# Phosphosite changes in human coronary artery endothelial cells after 15 minutes of VEGFA

Cultured primary human coronary artery endothelial cells were treated with VEGFA (50 ng/ml) for 15 minutes and compared with untreated cells. VEGFA is the principal endothelial growth factor; through VEGFR2 it activates MAP kinase, p38, PKC/PKD and PI3K–AKT signalling that promotes sprouting and migration. Phosphopeptides were enriched with TiO2 and Fe-NTA and quantified without labels.

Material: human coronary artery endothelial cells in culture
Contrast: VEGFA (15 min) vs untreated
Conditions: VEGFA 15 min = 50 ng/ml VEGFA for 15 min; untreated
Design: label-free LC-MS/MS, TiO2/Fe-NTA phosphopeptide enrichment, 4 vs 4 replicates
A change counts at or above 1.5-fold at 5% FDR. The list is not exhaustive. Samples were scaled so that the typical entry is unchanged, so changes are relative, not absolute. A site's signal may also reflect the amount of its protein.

Of 3090 phosphorylation sites tested, 188 were higher and 49 lower in “VEGFA 15 min” than in “untreated”.

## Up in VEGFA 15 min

| gene | residue | protein id | fold | same direction in | q |
| --- | --- | --- | --- | --- | --- |
| FUNDC2 | S151 | Q9BWH2 | 21× | 4/4 | 0.0004 |
| TMX1 | S270 | Q9H3N1 | 19× | 4/4 | 0.0009 |
| ZNF22 | S49 | P17026 | 16× | 4/4 | 0.0002 |
| HSPB1 | S15 | P04792 | 16× | 4/4 | 0.008 |
| PLCB3 | S537 | Q01970 | 12× | 4/4 | 0.0003 |
| RBM7 | S136 | Q9Y580 | 12× | 4/4 | 0.004 |
| PPP1R12A | S507 | O14974 | 12× | 4/4 | 0.0002 |
| VIM | S72 | P08670 | 12× | 4/4 | 0.03 |
| SSR3 | S105 | Q9UNL2 | 11× | 3/3 | 0.002 |
| AHNAK | S135 | Q09666 | 10× | 4/4 | 0.0002 |
| PHLDB1 | S430 | Q86UU1 | 8.8× | 4/4 | 0.0003 |
| AHNAK | S5780 | Q09666 | 8.7× | 4/4 | 0.03 |
| TRAPPC12 | S182 | Q8WVT3 | 7.4× | 4/4 | 0.009 |
| RRP1B | S706 | Q14684 | 7.4× | 4/4 | 0.006 |
| MATR3 | S188 | P43243 | 7.4× | 4/4 | 0.002 |
| EML3 | T881 | Q32P44 | 7.1× | 4/4 | 0.0006 |
| ERF | T526 | P50548 | 6.9× | 4/4 | 0.0003 |
| RPA1 | T204 | P27694 | 6.6× | 4/4 | 0.0008 |
| PRKAA1 | S496 | Q13131 | 6.6× | 4/4 | 0.006 |
| RAI14 | T297 | Q9P0K7 | 6.4× | 4/4 | 0.005 |
| STRN4 | T377 | Q9NRL3 | 6.4× | 4/4 | 0.0009 |
| DDX10 | S831 | Q13206 | 6.2× | 4/4 | 0.007 |
| RBM34 | S14 | P42696 | 6.2× | 4/4 | 0.0004 |
| CDC42BPA | S1651 | Q5VT25 | 6.1× | 4/4 | 0.0009 |
| SGTB | S297 | Q96EQ0 | 5.8× | 4/4 | 0.0005 |
| SUGT1 | T265 | Q9Y2Z0 | 5.7× | 4/4 | 0.0007 |
| WFS1 | S32 | O76024 | 5.5× | 4/4 | 0.0008 |
| SEC16A | T2054 | O15027 | 5.3× | 4/4 | 0.008 |
| RPL19 | S189 | P84098 | 5.3× | 4/4 | 0.0009 |
| LYAR | S276 | Q9NX58 | 5.2× | 4/4 | 0.02 |
| BCL9L | S118 | Q86UU0 | 5.2× | 3/3 | 0.002 |
| PDCD4 | S457 | Q53EL6 | 4.9× | 4/4 | 0.0004 |
| THRAP3 | S575 | Q9Y2W1 | 4.9× | 4/4 | 0.001 |
| LIMCH1 | S377 | Q9UPQ0 | 4.7× | 4/4 | 0.006 |
| MAP2 | S821 | P11137 | 4.7× | 4/4 | 0.05 |
| GIGYF1 | S638 | O75420 | 4.7× | 4/4 | 0.0009 |
| PNN | S66 | Q9H307 | 4.7× | 4/4 | 0.003 |
| TNKS1BP1 | S1545 | Q9C0C2 | 4.7× | 4/4 | 0.0004 |
| CTIF | S299 | O43310 | 4.6× | 4/4 | 0.01 |
| PRKRA | S18 | O75569 | 4.6× | 4/4 | 0.002 |
| NELFE | S115 | P18615 | 4.4× | 4/4 | 0.0006 |
| PPP1R12C | S407 | Q9BZL4 | 4.4× | 4/4 | 0.02 |
| DYNC1LI1 | S516 | Q9Y6G9 | 4.4× | 4/4 | 0.003 |
| MAP2 | S833 | P11137 | 4.4× | 4/4 | 0.0007 |
| GBF1 | S1785 | Q92538 | 4.4× | 4/4 | 0.01 |
| KHDRBS1 | S20 | Q07666 | 4.1× | 4/4 | 0.009 |
| PXN | S106 | P49023 | 4.1× | 4/4 | 0.02 |
| WIZ | S996 | O95785 | 4× | 4/4 | 0.04 |
| ARHGAP21 | S924 | Q5T5U3 | 4× | 4/4 | 0.005 |
| ARL6IP6 | T19 | Q8N6S5 | 4× | 4/4 | 0.006 |
| RALGAPA2 | S486 | Q2PPJ7 | 3.9× | 4/4 | 0.02 |
| TRIM28 | S473 | Q13263 | 3.9× | 4/4 | 0.001 |
| PLEC | S4386 | Q15149 | 3.9× | 2/2 | 0.05 |
| CEP131 | S47 | Q9UPN4 | 3.9× | 4/4 | 0.0009 |
| CDK16 | S110 | Q00536 | 3.8× | 4/4 | 0.003 |
| EIF4G1 | S1231 | Q04637 | 3.7× | 4/4 | 0.03 |
| TSC22D4 | S279 | Q9Y3Q8 | 3.7× | 4/4 | 0.02 |
| SLC7A11 | S26 | Q9UPY5 | 3.7× | 4/4 | 0.04 |
| DAB2IP | S904 | H0Y3A3 | 3.7× | 4/4 | 0.01 |
| DENND5A | S193 | Q6IQ26 | 3.5× | 4/4 | 0.01 |
| GAB3 | S482 | Q8WWW8 | 3.5× | 4/4 | 0.01 |
| PALLD | S893 | Q8WX93 | 3.5× | 4/4 | 0.0009 |
| TMSB4X | T23 | P62328 | 3.5× | 4/4 | 0.004 |
| CTTN | S405 | Q14247 | 3.5× | 4/4 | 0.005 |
| ATF7 | T53 | P17544 | 3.5× | 4/4 | 0.008 |
| TNIK | S640 | Q9UKE5 | 3.4× | 4/4 | 0.0009 |
| SPECC1L | S832 | Q69YQ0 | 3.3× | 4/4 | 0.0008 |
| DMXL1 | S1896 | Q9Y485 | 3.3× | 4/4 | 0.006 |
| SRSF9 | S204 | Q13242 | 3.3× | 4/4 | 0.02 |
| SRPK2 | S494 | P78362 | 3.3× | 4/4 | 0.003 |
| SLC9A1 | S703 | P19634 | 3.3× | 4/4 | 0.02 |
| CLN6 | S31 | Q9NWW5 | 3.3× | 4/4 | 0.002 |
| TP53BP1 | T1056 | Q12888 | 3.2× | 4/4 | 0.006 |
| AHNAK | S5110 | Q09666 | 3.2× | 4/4 | 0.001 |
| EHBP1 | S1058 | Q8NDI1 | 3.1× | 4/4 | 0.02 |
| MAP3K3 | S166 | Q99759 | 3.1× | 4/4 | 0.002 |
| NUP98 | T670 | P52948 | 3.1× | 4/4 | 0.003 |
| TNKS1BP1 | S221 | Q9C0C2 | 3.1× | 3/3 | 0.04 |
| RPS6 | S235 | P62753 | 3.1× | 4/4 | 0.03 |
| ANKLE2 | S268 | Q86XL3 | 3× | 4/4 | 0.03 |
| FILIP1L | S1049 | Q4L180 | 3× | 4/4 | 0.006 |
| NUP214 | T437 | P35658 | 3× | 4/4 | 0.005 |
| MYO9B | T1346 | Q13459 | 2.9× | 4/4 | 0.004 |
| RPS6 | S240 | P62753 | 2.9× | 4/4 | 0.002 |
| LMNB1 | T20 | P20700 | 2.9× | 4/4 | 0.006 |
| MAP1B | S1797 | P46821 | 2.9× | 2/2 | 0.04 |
| NES | S891 | P48681 | 2.9× | 4/4 | 0.006 |
| DLC1 | S566 | Q96QB1 | 2.8× | 4/4 | 0.02 |
| SERBP1 | S234 | Q8NC51 | 2.8× | 4/4 | 0.04 |
| RPS6 | S236 | P62753 | 2.8× | 4/4 | 0.001 |
| YLPM1 | S756 | P49750 | 2.7× | 3/3 | 0.02 |
| NUP214 | S433 | P35658 | 2.7× | 4/4 | 0.009 |
| RNF25 | S450 | Q96BH1 | 2.6× | 4/4 | 0.02 |
| MARCKS | S101 | P29966 | 2.6× | 4/4 | 0.005 |
| HDAC7 | S486 | Q8WUI4 | 2.6× | 3/3 | 0.03 |
| LMNB2 | T34 | Q03252 | 2.5× | 4/4 | 0.008 |
| RGS12 | S172 | O14924 | 2.5× | 4/4 | 0.01 |
| PRRC2A | S1004 | P48634 | 2.5× | 4/4 | 0.02 |
| MAST4 | S2520 | O15021 | 2.5× | 4/4 | 0.01 |
| GAPVD1 | S902 | Q14C86 | 2.4× | 4/4 | 0.01 |
| PML | T867 | P29590 | 2.4× | 4/4 | 0.009 |
| SSBP4 | T355 | Q9BWG4 | 2.4× | 4/4 | 0.03 |
| TNKS1BP1 | S1385 | Q9C0C2 | 2.4× | 4/4 | 0.01 |
| HDAC7 | S181 | Q8WUI4 | 2.4× | 4/4 | 0.01 |
| PRAG1 | S745 | Q86YV5 | 2.4× | 4/4 | 0.02 |
| SLAIN2 | S87 | Q9P270 | 2.3× | 4/4 | 0.02 |
| MYCBP2 | S3505 | O75592 | 2.3× | 4/4 | 0.008 |
| WIPI2 | S413 | Q9Y4P8 | 2.3× | 4/4 | 0.007 |
| CLASP1 | S646 | Q7Z460 | 2.3× | 4/4 | 0.009 |
| LMNB2 | S37 | Q03252 | 2.1× | 4/4 | 0.05 |
| TBC1D22B | S116 | Q9NU19 | 2.1× | 4/4 | 0.02 |
| PACS2 | S416 | Q86VP3 | 2.1× | 4/4 | 0.05 |
| DMXL2 | S1400 | Q8TDJ6 | 2× | 4/4 | 0.03 |
| MICAL3 | S1156 | Q7RTP6 | 2× | 4/4 | 0.05 |
| SORBS2 | S259 | O94875 | 2× | 4/4 | 0.02 |
| TBC1D4 | S588 | O60343 | 2× | 4/4 | 0.01 |
| DAB2IP | S611 | H0Y3A3 | 1.9× | 4/4 | 0.05 |
| LIMA1 | S490 | Q9UHB6 | 1.9× | 4/4 | 0.04 |
| RHBDF2 | S90 | Q6PJF5 | 1.9× | 3/3 | 0.04 |
| PEA15 | S116 | Q15121 | 1.8× | 4/4 | 0.03 |
| DCP1B | S275 | Q8IZD4 | 1.8× | 4/4 | 0.02 |
| CGNL1 | S283 | Q0VF96 | 1.7× | 4/4 | 0.02 |
| CTTN | T401 | Q14247 | 1.7× | 4/4 | 0.04 |
| CCDC6 | S244 | Q16204 | 1.6× | 4/4 | 0.04 |

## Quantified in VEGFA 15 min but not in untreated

| gene | site | accession | replicates detected |
| --- | --- | --- | --- |
| PHLDB2 | S468 | Q86SQ0 | 4/4 |
| SRSF11 | S366 and/or S368 and/or S370 | Q05519 | 4/4 |
| PRKD1 | S237 | Q15139 | 4/4 |
| SASH1 | S355 | O94885 | 4/4 |
| ANLN | S485 | Q9NQW6 | 4/4 |
| MAP1B | S1260 | P46821 | 4/4 |
| RBM15B | S562 | Q8NDT2 | 4/4 |
| MEPCE | S152 | Q7L2J0 | 4/4 |
| EMCN | S247 | Q9ULC0 | 4/4 |
| RBM33 | S973 | Q96EV2 | 4/4 |
| HMGN1 | S7 | P05114 | 4/4 |
| AGFG1 | S362 | P52594 | 4/4 |
| LARP1 | T376 | Q6PKG0 | 4/4 |
| NFIB | S264 | O00712 | 4/4 |
| CARD10 | S638 | Q9BWT7 | 4/4 |
| LASP1 | S146 | Q14847 | 4/4 |
| CDC42BPB | S1693 | Q9Y5S2 | 4/4 |
| C10orf32-ASMT | S45 | A0A0B4J1R7 | 4/4 |
| HN1L | S116 | H3BU16 | 4/4 |
| MYO1C | S29 | O00159 | 4/4 |
| AAK1 | S846 | Q2M2I8 | 4/4 |
| AHNAK | S332 | Q09666 | 4/4 |
| RAPGEF1 | S335 | Q13905 | 4/4 |
| DOCK9 | S21 | Q9BZ29 | 4/4 |
| BTRC | S127 | Q9Y297 | 4/4 |
| PDCD4 | S76 | Q53EL6 | 4/4 |
| ARHGAP21 | S1713 | Q5T5U3 | 4/4 |
| DLC1 | S1254 | Q96QB1 | 4/4 |
| SSBP3 | T360 | Q9BWW4 | 4/4 |
| AHNAK | T3366 | Q09666 | 4/4 |
| TP53BP1 | S1317 | Q12888 | 4/4 |
| ARL2BP | S153 | Q9Y2Y0 | 4/4 |
| SNRK | S569 | Q9NRH2 | 4/4 |
| TRA2A | S236 | Q13595 | 4/4 |
| MSN | S527 | P26038 | 4/4 |
| PIK3C2A | S329 | O00443 | 4/4 |
| RHBDF1 | S346 | Q96CC6 | 4/4 |
| PECAM1 | T709 | P16284 | 4/4 |
| ARHGEF12 | T703 | Q9NZN5 | 4/4 |
| SEC61B | S49 | P60468 | 4/4 |
| DNMT1 | S143 | P26358 | 4/4 |
| TAF9 | S149 | Q16594 | 4/4 |
| HERC1 | S2720 | Q15751 | 4/4 |
| ZC3H14 | S343 | Q6PJT7 | 4/4 |
| SMARCA4 | S1382 | P51532 | 4/4 |
| ZMYM4 | S1181 | Q5VZL5 | 4/4 |
| PUM2 | S587 | Q8TB72 | 4/4 |
| VAPB | S158 | O95292 | 4/4 |
| BOD1L1 | S902 | Q8NFC6 | 4/4 |
| CEP170 | T920 | Q5SW79 | 4/4 |
| FHOD1 | S510 | Q9Y613 | 4/4 |
| MYCBP2 | S3478 | O75592 | 4/4 |
| MARCKS | T143 | P29966 | 4/4 |
| EP300 | S12 | Q09472 | 4/4 |
| TNFRSF14 | S240 | Q92956 | 4/4 |
| MTSS1L | S600 | A0A087WXN9 | 4/4 |
| HDAC7 | S109 | Q8WUI4 | 4/4 |
| SRCAP | S2466 | A0A0A0MS59 | 4/4 |
| WWTR1 | S66 | Q9GZV5 | 4/4 |
| TAF7 | S171 | Q15545 | 4/4 |
| CDK13 | S383 | Q14004 | 4/4 |
| IFT88 | S124 | Q13099 | 4/4 |
| ZC3H13 | S1364 | Q5T200 | 4/4 |
| SESN2 | S249 | P58004 | 4/4 |

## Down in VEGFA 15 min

| gene name | residue | protein id | fold | same direction in | q |
| --- | --- | --- | --- | --- | --- |
| TBC1D4 | S591 | O60343 | 21× | 3/3 | 0.0002 |
| MYCT1 | S155 | Q8N699 | 18× | 2/2 | 0.02 |
| ENSA | S109 | O43768 | 12× | 3/3 | 0.03 |
| AHNAK | S5448 | Q09666 | 6.4× | 3/3 | 0.04 |
| KAT7 | S57 | O95251 | 5.2× | 2/2 | 0.02 |
| MAP3K3 | S340 | Q99759 | 5.2× | 4/4 | 0.0005 |
| DOCK4 | S1808 | Q8N1I0 | 5× | 3/3 | 0.02 |
| DBNL | T291 | Q9UJU6 | 4.9× | 4/4 | 0.0009 |
| DVL3 | S48 | Q92997 | 3.9× | 2/2 | 0.02 |
| ATXN2L | S680 | Q8WWM7 | 3.9× | 2/2 | 0.02 |
| MICALL1 | S640 | Q8N3F8 | 3.8× | 3/3 | 0.01 |
| RABGEF1 | S124 | Q9UJ41 | 3.7× | 3/3 | 0.002 |
| TACC2 | S2317 | O95359 | 3.6× | 3/3 | 0.03 |
| SRRM2 | S783 | Q9UQ35 | 3.6× | 3/3 | 0.02 |
| CTNND1 | S920 | O60716 | 3.3× | 4/4 | 0.02 |
| SYMPK | S1259 | Q92797 | 3× | 3/3 | 0.008 |
| SRSF7 | S192 | Q16629 | 2.8× | 3/3 | 0.02 |
| ABLIM1 | S458 | O14639 | 2.7× | 4/4 | 0.03 |
| BAG3 | T285 | O95817 | 2.6× | 4/4 | 0.006 |
| BAG3 | S289 | O95817 | 2.6× | 4/4 | 0.008 |
| PTPN12 | S449 | Q05209 | 2.6× | 4/4 | 0.02 |
| TAB3 | S385 | Q8N5C8 | 2.5× | 4/4 | 0.01 |
| PHLDB2 | S73 | Q86SQ0 | 2.5× | 3/3 | 0.008 |
| ANKHD1 | T1538 | Q8IWZ3 | 2.4× | 2/2 | 0.04 |
| CSDE1 | T761 | O75534 | 2.4× | 3/3 | 0.02 |
| FAM171A1 | S824 | Q5VUB5 | 2.4× | 4/4 | 0.05 |
| CTNND1 | S899 | O60716 | 2.4× | 4/4 | 0.009 |
| GIGYF1 | S137 | O75420 | 2.3× | 4/4 | 0.01 |
| ABLIM3 | S585 | O94929 | 2.3× | 4/4 | 0.01 |
| KCTD3 | S711 | Q9Y597 | 2.3× | 2/2 | 0.05 |
| TANC1 | S1503 | Q9C0D5 | 2.3× | 4/4 | 0.01 |
| DAB2IP | S887 | H0Y3A3 | 2.2× | 3/3 | 0.04 |
| ITSN1 | S986 | Q15811 | 2.2× | 4/4 | 0.03 |
| ADAM9 | S758 | Q13443 | 2.2× | 4/4 | 0.03 |
| MLLT4 | S1234 | A8MQ02 | 2.2× | 2/2 | 0.03 |
| RAPGEF1 | S360 | Q13905 | 2.2× | 4/4 | 0.01 |
| SH3PXD2A | S333 | H0Y507 | 2.1× | 3/3 | 0.05 |
| PHLDB1 | S971 | Q86UU1 | 2.1× | 4/4 | 0.04 |
| PIKFYVE | S1754 | Q9Y2I7 | 2.1× | 4/4 | 0.03 |
| PPP1R14A | S26 | Q96A00 | 2.1× | 3/3 | 0.02 |
| LARP1 | T526 | Q6PKG0 | 2.1× | 4/4 | 0.005 |
| TP53BP2 | S480 | Q13625 | 2.1× | 4/4 | 0.05 |
| ARHGAP24 | T452 | Q8N264 | 2× | 4/4 | 0.04 |
| ARFGEF1 | S1569 | Q9Y6D6 | 2× | 4/4 | 0.03 |
| TJP2 | S978 | Q9UDY2 | 1.9× | 4/4 | 0.009 |
| TMCC3 | S4 | Q9ULS5 | 1.8× | 4/4 | 0.05 |
| C15orf52 | S137 | H0YM82 | 1.8× | 4/4 | 0.03 |
| PIEZO1 | T734 | Q92508 | 1.8× | 4/4 | 0.05 |
| ABCC1 | S930 | P33527 | 1.7× | 4/4 | 0.04 |

Strongly raised sites include HSPB1 S15, vimentin S72, PPP1R12A S507 and PLCB3 S537, and a site on the AMPK catalytic subunit PRKAA1 also increases. Among the sites seen only after stimulation are ones on PRKD1 and on the endothelial sialomucin endomucin, while TBC1D4 S591 and MYCT1 S155 drop sharply. Values are phosphopeptide intensities without correction for total protein. The four replicates per condition are technical replicates.